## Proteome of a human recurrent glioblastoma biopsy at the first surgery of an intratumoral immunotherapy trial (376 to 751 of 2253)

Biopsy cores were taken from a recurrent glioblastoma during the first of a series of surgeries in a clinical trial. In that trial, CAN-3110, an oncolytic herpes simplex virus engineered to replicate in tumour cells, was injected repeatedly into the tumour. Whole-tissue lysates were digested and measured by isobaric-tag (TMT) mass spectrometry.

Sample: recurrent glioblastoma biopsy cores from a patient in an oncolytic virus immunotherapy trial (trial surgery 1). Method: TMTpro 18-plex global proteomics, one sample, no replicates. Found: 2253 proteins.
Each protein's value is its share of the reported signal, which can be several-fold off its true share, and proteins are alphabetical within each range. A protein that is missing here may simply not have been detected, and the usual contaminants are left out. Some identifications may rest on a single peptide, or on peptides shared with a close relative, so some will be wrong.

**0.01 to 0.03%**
Alpha-1B-glycoprotein (A1BG)
Alanine--tRNA ligase, cytoplasmic (AARS1)
3-ketoacyl-CoA thiolase, mitochondrial (ACAA2)
Very long-chain specific acyl-CoA dehydrogenase, mitochondrial (ACADVL)
ATP-citrate synthase (ACLY)
Actin-related protein 3 (ACTR3)
Acylphosphatase-2 (ACYP2)
Beta-adducin (ADD2)
Allograft inflammatory factor 1-like (AIF1L)
Adenylate kinase 4, mitochondrial (AK4)
Aldo-keto reductase family 1 member A1 (AKR1A1)
Aflatoxin B1 aldehyde reductase member 2 (AKR7A2)
CD166 antigen (ALCAM)
Succinate-semialdehyde dehydrogenase, mitochondrial (ALDH5A1)
Amphiphysin (AMPH)
Anillin (ANLN)
Annexin A11 (ANXA11)
Annexin A4 (ANXA4)
AP-2 complex subunit alpha-1 (AP2A1)
AP-2 complex subunit mu (AP2M1)
Serum amyloid P-component (APCS)
Apolipoprotein B-100 (APOB)
Rho GDP-dissociation inhibitor 1 (ARHGDIA)
Actin-related protein 2/3 complex subunit 3 (ARPC3)
Actin-related protein 2/3 complex subunit 5 (ARPC5)
Argininosuccinate synthase (ASS1)
ATP synthase F(1) complex subunit gamma, mitochondrial (ATP5F1C)
ATPase inhibitor, mitochondrial (ATP5IF1)
ATP synthase peripheral stalk subunit b, mitochondrial (ATP5PB)
V-type proton ATPase subunit B, brain isoform (ATP6V1B2)
V-type proton ATPase subunit C 1 (ATP6V1C1)
V-type proton ATPase subunit E 1 (ATP6V1E1)
V-type proton ATPase subunit G 2 (ATP6V1G2)
V-type proton ATPase subunit H (ATP6V1H)
Zinc-alpha-2-glycoprotein (AZGP1)
BAG family molecular chaperone regulator 3 (BAG3)
Basigin (BSG)
Ester hydrolase C11orf54 (C11orf54)
Complement C1q subcomponent subunit B (C1QB)
Cell adhesion molecule 3 (CADM3)
Calreticulin (CALR)
Calcium/calmodulin-dependent protein kinase type II subunit delta (CAMK2D)
Calcium/calmodulin-dependent protein kinase type II subunit gamma (CAMK2G)
Cullin-associated NEDD8-dissociated protein 1 (CAND1)
F-actin-capping protein subunit beta (CAPZB)
T-complex protein 1 subunit epsilon (CCT5)
Scavenger receptor cysteine-rich type 1 protein M130 (CD163)
Complement factor B (CFB)
Complement factor H (CFH)
MICOS complex subunit MIC19 (CHCHD3)
Charged multivesicular body protein 4b (CHMP4B)
CDGSH iron-sulfur domain-containing protein 1 (CISD1)
Cytoskeleton-associated protein 4 (CKAP4)
Creatine kinase U-type, mitochondrial (CKMT1A)
Chloride intracellular channel protein 1 (CLIC1)
CAP-Gly domain-containing linker protein 2 (CLIP2)
Calponin-3 (CNN3)
Contactin-4 (CNTN4)
Collagen alpha-2(IV) chain (COL4A2)
Collagen alpha-1(VI) chain (COL6A1)
Collagen alpha-2(VI) chain (COL6A2)
Catechol O-methyltransferase (COMT)
Coronin-1A (CORO1A)
Coronin-1C (CORO1C)
Cytochrome c oxidase subunit 4 isoform 1, mitochondrial (COX4I1)
Cytochrome c oxidase subunit 5A, mitochondrial (COX5A)
Cysteine-rich protein 2 (CRIP2)
Lambda-crystallin homolog (CRYL1)
NADH-cytochrome b5 reductase 3 (CYB5R3)
NADPH oxidase 2 (CYBB)
CYFIP-related Rac1 interactor B (CYRIB)
D-dopachrome decarboxylase (DDT)
2,4-dienoyl-CoA reductase [(3E)-enoyl-CoA-producing], mitochondrial (DECR1)
Dihydrolipoyllysine-residue succinyltransferase component of 2-oxoglutarate dehydrogenase complex, mitochondrial (DLST)
Dynamin-3 (DNM3)
Cytoplasmic dynein 1 intermediate chain 2 (DYNC1I2)
Cytoplasmic dynein 1 light intermediate chain 2 (DYNC1LI2)
Dynein light chain 1, cytoplasmic (DYNLL1)
Enoyl-CoA hydratase, mitochondrial (ECHS1)
Early endosome antigen 1 (EEA1)
Endonuclease domain-containing 1 protein (ENDOD1)
Alpha-endosulfine (ENSA)
Endoplasmic reticulum resident protein 29 (ERP29)
Electron transfer flavoprotein subunit alpha, mitochondrial (ETFA)
Electron transfer flavoprotein subunit beta (ETFB)
Fatty acid-binding protein, brain (FABP7)
Fumarate hydratase, mitochondrial (FH)
Mitochondrial fission 1 protein (FIS1)
Flotillin-1 (FLOT1)
Flotillin-2 (FLOT2)
Formin-like protein 2 (FMNL2)
Fructosamine-3-kinase (FN3K)
Glyoxalase domain-containing protein 4 (GLOD4)
Guanine nucleotide-binding protein G(i) subunit alpha-2 (GNAI2)
Guanine nucleotide-binding protein G(o) subunit alpha (GNAO1)
Aspartate aminotransferase, mitochondrial (GOT2)
Glycerol-3-phosphate dehydrogenase [NAD(+)], cytoplasmic (GPD1)
Phospholipid hydroperoxide glutathione peroxidase GPX4 (GPX4)
Histone H1.2 (H1-2)
Histone H1.5 (H1-5)
Hydroxyacylglutathione hydrolase, mitochondrial (HAGH)
Hepatoma-derived growth factor (HDGF)
High mobility group protein HMG-I/HMG-Y (HMGA1)
High mobility group nucleosome-binding domain-containing protein 4 (HMGN4)
Heterogeneous nuclear ribonucleoprotein A3 (HNRNPA3)
Heterogeneous nuclear ribonucleoprotein D0 (HNRNPD)
Heterogeneous nuclear ribonucleoprotein K (HNRNPK)
Heterogeneous nuclear ribonucleoprotein L (HNRNPL)
Histidine-rich glycoprotein (HRG)
Peroxisomal multifunctional enzyme type 2 (HSD17B4)
Heat shock protein beta-6 (HSPB6)
Heat shock protein 105 kDa (HSPH1)
Hypoxia up-regulated protein 1 (HYOU1)
Interferon gamma (IFNG)
Immunoglobulin heavy constant gamma 3 (IGHG3)
Immunoglobulin heavy constant gamma 4 (IGHG4)
Immunoglobulin kappa constant (IGKC)
Inverted formin-2 (INF2)
Integrin beta-2 (ITGB2)
Inter-alpha-trypsin inhibitor heavy chain H1 (ITIH1)
Junctional adhesion molecule C (JAM3)
Importin subunit beta-1 (KPNB1)
Laminin subunit gamma-1 (LAMC1)
Lysosome-associated membrane glycoprotein 1 (LAMP1)
Galectin-3-binding protein (LGALS3BP)
Lethal(2) giant larvae protein homolog 1 (LLGL1)
Amine oxidase [flavin-containing] A (MAOA)
Microtubule-associated protein 6 (MAP6)
MAP6 domain-containing protein 1 (MAP6D1)
Microtubule-associated protein RP/EB family member 1 (MAPRE1)
Glutathione S-transferase 3, mitochondrial (MGST3)
C-1-tetrahydrofolate synthase, cytoplasmic (MTHFD1)
Myosin-10 (MYH10)
Unconventional myosin-Id (MYO1D)
Nucleosome assembly protein 1-like 4 (NAP1L4)
Gamma-soluble NSF attachment protein (NAPG)
Neurochondrin (NCDN)
NADH dehydrogenase [ubiquinone] iron-sulfur protein 6, mitochondrial (NDUFS6)
NADH dehydrogenase [ubiquinone] flavoprotein 2, mitochondrial (NDUFV2)
Nestin (NES)
Neuronal cell adhesion molecule (NRCAM)
Neurogranin (NRGN)
NSFL1 cofactor p47 (NSFL1C)
Nuclear ubiquitous casein and cyclin-dependent kinase substrate 1 (NUCKS1)
Nuclear transport factor 2 (NUTF2)
Obg-like ATPase 1 (OLA1)
Opalin (OPALIN)
Pre-B-cell leukemia transcription factor-interacting protein 1 (PBXIP1)
ATP-dependent 6-phosphofructokinase, muscle type (PFKM)
ATP-dependent 6-phosphofructokinase, platelet type (PFKP)
Phosphoglucomutase-1 (PGM1)
Phosphatidylinositol 5-phosphate 4-kinase type-2 alpha (PIP4K2A)
Pleckstrin homology domain-containing family B member 1 (PLEKHB1)
Peptidyl-prolyl cis-trans isomerase F, mitochondrial (PPIF)
Serine/threonine-protein phosphatase 2A 65 kDa regulatory subunit A alpha isoform (PPP2R1A)
Thioredoxin-dependent peroxide reductase, mitochondrial (PRDX3)
Peroxiredoxin-4 (PRDX4)
Glucosidase 2 subunit beta (PRKCSH)
PC4 and SFRS1-interacting protein (PSIP1)
Proteasome activator complex subunit 1 (PSME1)
Prostaglandin-H2 D-isomerase (PTGDS)
Prothymosin alpha (PTMA)
Serine/threonine-protein phosphatase 2A activator (PTPA)
Parvalbumin alpha (PVALB)
KH domain-containing RNA-binding protein QKI (QKI)
Ras-related C3 botulinum toxin substrate 1 (RAC1)
Rho-related GTP-binding protein RhoG (RHOG)
Large ribosomal subunit protein uL5 (RPL11)
Large ribosomal subunit protein eL13 (RPL13)
Large ribosomal subunit protein eL14 (RPL14)
Large ribosomal subunit protein eL27 (RPL27)
Large ribosomal subunit protein uL15 (RPL27A)
Large ribosomal subunit protein eL28 (RPL28)
Large ribosomal subunit protein eL38 (RPL38)
Large ribosomal subunit protein uL18 (RPL5)
Large ribosomal subunit protein eL6 (RPL6)
Large ribosomal subunit protein eL8 (RPL7A)
Small ribosomal subunit protein uS17 (RPS11)
Small ribosomal subunit protein eS12 (RPS12)
Small ribosomal subunit protein uS15 (RPS13)
Small ribosomal subunit protein uS11 (RPS14)
Small ribosomal subunit protein uS9 (RPS16)
Small ribosomal subunit protein eS17 (RPS17)
Small ribosomal subunit protein uS5 (RPS2)
Small ribosomal subunit protein eS21 (RPS21)
Small ribosomal subunit protein eS25 (RPS25)
Small ribosomal subunit protein eS28 (RPS28)
Small ribosomal subunit protein uS7 (RPS5)
RNA-splicing ligase RtcB homolog (RTCB)
Protein S100-A4 (S100A4)
Protein S100-A8 (S100A8)
Methanethiol oxidase (SELENBP1)
Septin-10 (SEPTIN10)
SERPINE1 mRNA-binding protein 1 (SERBP1)
Plasma protease C1 inhibitor (SERPING1)
Splicing factor, proline- and glutamine-rich (SFPQ)
Endophilin-B1 (SH3GLB1)
Endophilin-B2 (SH3GLB2)
Shootin-1 (SHTN1)
Tyrosine-protein phosphatase non-receptor type substrate 1 (SIRPA)
S-phase kinase-associated protein 1 (SKP1)
Monocarboxylate transporter 1 (SLC16A1)
Solute carrier family 25 member 3 (SLC25A3)
ADP/ATP translocase 1 (SLC25A4)
ADP/ATP translocase 2 (SLC25A5)
ADP/ATP translocase 3 (SLC25A6)
Band 3 anion transport protein (SLC4A1)
Beta-synuclein (SNCB)
Staphylococcal nuclease domain-containing protein 1 (SND1)
Sorting nexin-3 (SNX3)
Sorting nexin-6 (SNX6)
Sorbin and SH3 domain-containing protein 1 (SORBS1)
SRC kinase signaling inhibitor 1 (SRCIN1)
Single-stranded DNA-binding protein, mitochondrial (SSBP1)
Syntaxin-12 (STX12)
Syntaxin-binding protein 6 (STXBP6)
Succinate--CoA ligase [ADP/GDP-forming] subunit alpha, mitochondrial (SUCLG1)
TATA-binding protein-associated factor 2N (TAF15)
Tubulin-specific chaperone A (TBCA)
T-complex protein 1 subunit alpha (TCP1)
Protein TFG (TFG)
TIR domain-containing adapter molecule 1 (TICAM1)
Tight junction protein 2 (TJP2)
Tropomodulin-2 (TMOD2)
Tumor protein D52 (TPD52)
Tropomyosin alpha-4 chain (TPM4)
Tripeptidyl-peptidase 1 (TPP1)
Tubulin-like protein alpha-4B (TUBA4B)
Tubulin beta chain (TUBB)
Tubulin beta-2B chain (TUBB2B)
Tubulin beta-3 chain (TUBB3)
Thymidine phosphorylase (TYMP)
Ubiquitin-fold modifier 1 (UFM1)
UTP--glucose-1-phosphate uridylyltransferase (UGP2)
Cytochrome b-c1 complex subunit 2, mitochondrial (UQCRC2)
Vesicle-associated membrane protein 2 (VAMP2)
Non-selective voltage-gated ion channel VDAC3 (VDAC3)
Vitronectin (VTN)
Tryptophan--tRNA ligase, cytoplasmic (WARS1)
WW domain-binding protein 2 (WBP2)
Zyxin (ZYX)

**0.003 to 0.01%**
Actin-related protein 2 (ACTR2)
Protein AHNAK2 (AHNAK2)
GTP:AMP phosphotransferase AK3, mitochondrial (AK3)
Delta-aminolevulinic acid dehydratase (ALAD)
Protein AMBP (AMBP)
Acidic leucine-rich nuclear phosphoprotein 32 family member A (ANP32A)
Apolipoprotein C-I (APOC1)
Amyloid-beta precursor protein (APP)
Actin-related protein 2/3 complex subunit 4 (ARPC4)
Bifunctional purine biosynthesis protein ATIC (ATIC)
Sodium/potassium-transporting ATPase subunit beta-2 (ATP1B2)
ATP synthase F(0) complex subunit j, mitochondrial (ATP5MJ)
Uncharacterized protein C1orf198 (C1orf198)
Cell adhesion molecule 2 (CADM2)
Caldesmon (CALD1)
Calmodulin-1 (CALM1)
Calcium/calmodulin-dependent protein kinase type II subunit beta (CAMK2B)
Adenylyl cyclase-associated protein 2 (CAP2)
Calpain-1 catalytic subunit (CAPN1)
Calpain-2 catalytic subunit (CAPN2)
T-complex protein 1 subunit zeta (CCT6A)
Monocyte differentiation antigen CD14 (CD14)
Hsp90 co-chaperone Cdc37 (CDC37)
Cdc42 effector protein 4 (CDC42EP4)
Phosphatidate cytidylyltransferase 2 (CDS2)
Cell cycle exit and neuronal differentiation protein 1 (CEND1)
Cytoskeleton-associated protein 5 (CKAP5)
Clathrin light chain B (CLTB)
COMM domain-containing protein 1 (COMMD1)
Cytochrome c oxidase subunit 5B, mitochondrial (COX5B)
Quinone oxidoreductase (CRYZ)
Cystatin-C (CST3)
Catenin alpha-2 (CTNNA2)
Catenin beta-1 (CTNNB1)
Drebrin-like protein (DBNL)
Putative hydrolase DDAH2 (DDAH2)
DnaJ homolog subfamily A member 1 (DNAJA1)
DnaJ homolog subfamily A member 2 (DNAJA2)
Dynamin-1-like protein (DNM1L)
Dynamin-2 (DNM2)
Dystonin (DST)
Elongation factor 1-beta (EEF1B2)
Elongation factor 1-gamma (EEF1G)
Eukaryotic translation initiation factor 4B (EIF4B)
Neutrophil elastase (ELANE)
Beta-enolase (ENO3)
Erlin-2 (ERLIN2)
S-formylglutathione hydrolase (ESD)
Fatty acid-binding protein, heart (FABP3)
Peptidyl-prolyl cis-trans isomerase FKBP2 (FKBP2)
Glucose-6-phosphate 1-dehydrogenase (G6PD)
Glycine--tRNA ligase (GARS1)
Glutathione peroxidase 1 (GPX1)
Histone H1.10 (H1-10)
Very-long-chain (3R)-3-hydroxyacyl-CoA dehydratase 2 (HACD2)
Hydroxyacyl-coenzyme A dehydrogenase, mitochondrial (HADH)
Hematopoietic lineage cell-specific protein (HCLS1)
Hepatocyte growth factor-regulated tyrosine kinase substrate (HGS)
Heterogeneous nuclear ribonucleoprotein M (HNRNPM)
3-hydroxyacyl-CoA dehydrogenase type-2 (HSD17B10)
Hydroxysteroid dehydrogenase-like protein 2 (HSDL2)
Isocitrate dehydrogenase [NADP] cytoplasmic (IDH1)
Immunoglobulin heavy constant mu (IGHM)
Inositol monophosphatase 1 (IMPA1)
Ras GTPase-activating-like protein IQGAP1 (IQGAP1)
Inter-alpha-trypsin inhibitor heavy chain H4 (ITIH4)
Kinesin-1 heavy chain (KIF5B)
Lamin-B1 (LMNB1)
Lamin-B2 (LMNB2)
Leucine-rich repeat-containing protein 47 (LRRC47)
Lumican (LUM)
Microtubule-associated protein 2 (MAP2)
Microtubule-associated protein RP/EB family member 3 (MAPRE3)
Matrin-3 (MATR3)
Myeloid cell nuclear differentiation antigen (MNDA)
3-mercaptopyruvate sulfurtransferase (MPST)
Mitochondrial carrier homolog 2 (MTCH2)
Myotrophin (MTPN)
Myosin-14 (MYH14)
Myosin light polypeptide 6 (MYL6)
Beta-soluble NSF attachment protein (NAPB)
Neural cell adhesion molecule 2 (NCAM2)
Nck-associated protein 1 (NCKAP1)
Protein NDRG2 (NDRG2)
NADH dehydrogenase [ubiquinone] 1 alpha subcomplex subunit 2 (NDUFA2)
Ubiquitin-like protein NEDD8 (NEDD8)
NPC intracellular cholesterol transporter 2 (NPC2)
Neurotrimin (NTM)
Nuclear migration protein nudC (NUDC)
OCIA domain-containing protein 1 (OCIAD1)
Pyruvate carboxylase, mitochondrial (PC)
28 kDa heat- and acid-stable phosphoprotein (PDAP1)
Programmed cell death protein 5 (PDCD5)
Perilipin-2 (PLIN2)
Inorganic pyrophosphatase (PPA1)
Peripherin (PRPH)
26S proteasome non-ATPase regulatory subunit 11 (PSMD11)
Tyrosine-protein phosphatase non-receptor type 11 (PTPN11)
Ras-related protein Rab-14 (RAB14)
Ras-related protein Rab-1A (RAB1A)
Ras-related protein Rab-7a (RAB7A)
UV excision repair protein RAD23 homolog B (RAD23B)
Ras-related protein Ral-A (RALA)
Receptor expression-enhancing protein 5 (REEP5)
Transforming protein RhoA (RHOA)
Large ribosomal subunit protein uL11 (RPL12)
Large ribosomal subunit protein uL14 (RPL23)
Large ribosomal subunit protein uL23 (RPL23A)
Large ribosomal subunit protein eL31 (RPL31)
Large ribosomal subunit protein eL34 (RPL34)
Large ribosomal subunit protein uL29 (RPL35)
Large ribosomal subunit protein uL10 (RPLP0)
Small ribosomal subunit protein uS3 (RPS3)
Small ribosomal subunit protein eS8 (RPS8)
Serine--tRNA ligase, cytoplasmic (SARS1)
Lysosome membrane protein 2 (SCARB2)
Sterol carrier protein 2 (SCP2)
Septin-11 (SEPTIN11)
Neuronal-specific septin-3 (SEPTIN3)
Septin-5 (SEPTIN5)
Leukocyte elastase inhibitor (SERPINB1)
Alpha-2-antiplasmin (SERPINF2)
Endophilin-A1 (SH3GL2)
Alpha-1-syntrophin (SNTA1)
SPARC-like protein 1 (SPARCL1)
Spartin (SPART)
Serine/arginine-rich splicing factor 1 (SRSF1)
Succinate--CoA ligase [ADP-forming] subunit beta, mitochondrial (SUCLA2)
Synaptogyrin-2 (SYNGR2)
Talin-2 (TLN2)
Tumor protein D54 (TPD52L2)
Twinfilin-2 (TWF2)
Cytochrome b-c1 complex subunit 8 (UQCRQ)
Serine/threonine-protein kinase WNK1 (WNK1)
X-ray repair cross-complementing protein 6 (XRCC6)